ESYT2 (Extended synaptotagmin 2), Sus scrofa [A0A287BCJ5]

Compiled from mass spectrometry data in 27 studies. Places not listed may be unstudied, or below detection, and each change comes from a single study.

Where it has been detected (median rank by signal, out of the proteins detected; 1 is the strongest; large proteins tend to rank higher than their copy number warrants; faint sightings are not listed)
- granulosa cells [rank 570 of 3700 (2 studies, 480 to 660)]
- pituitary gland [rank 950 of 6400 (1 study)]
- right ventricle [rank 920 of 5000 (1 study)]
- left ventricle [rank 910 of 5000 (1 study)]
- oocytes [rank 550 of 1700 (1 study)]
- anterior pituitary cells [rank 1100 of 6400 (1 study)]
- pancreatic ductal organoids [rank 1400 of 8300 (1 study)]
- right atrium [rank 1200 of 5200 (1 study)]
- left atrium [rank 1200 of 5200 (1 study)]
- breast [rank 820 of 2200 (1 study)]
- lung lower lobe [rank 1000 of 3200 (1 study)]
- lung [rank 1200 of 4600 (1 study)]
- lung upper lobe [rank 1000 of 2900 (1 study)]
- glomerulus [rank 700 of 1400 (1 study)]
- heart [rank 720 of 1400 (1 study)]
- IPEC-J2 cells (Sus scrofa with Salmonella enterica) [rank 950 of 2100 (1 study)]
- pancreas [rank 1800 of 6500 (2 studies)]
- lung [rank 1500 of 4200 (2 studies, 1400 to 1500)]
- endometrium [rank 1600 of 5100 (1 study)]
- artery [rank 1100 of 2100 (1 study)]
- proximal colon [rank 1400 of 3500 (1 study)]
- cecum [rank 1400 of 3500 (1 study)]
- IPEC-J2 cells [rank 1100 of 2000 (1 study)]
- heart [rank 1200 of 2400 (1 study)]
- vocal fold [rank 1000 of 1600 (1 study)]
- heart left ventricle [rank 1600 of 3500 (1 study)]
- stomach fundus [rank 1300 of 2400 (1 study)]
- longissimus dorsi muscle [rank 1900 of 5100 (1 study)]
- peripheral blood mononuclear cells [rank 1500 of 2800 (1 study)]
- distal colon [rank 1700 of 3200 (1 study)]
- cerebral cortex [rank 2500 of 4600 (1 study)]
- caudate nucleus [rank 2600 of 5100 (1 study)]
- kidney [rank 2100 of 3300 (1 study)]
- liver [rank 2800 of 5600 (1 study)]
- stomach pylorus [rank 2100 of 3000 (1 study)]
- duodenum [rank 2300 of 3500 (1 study)]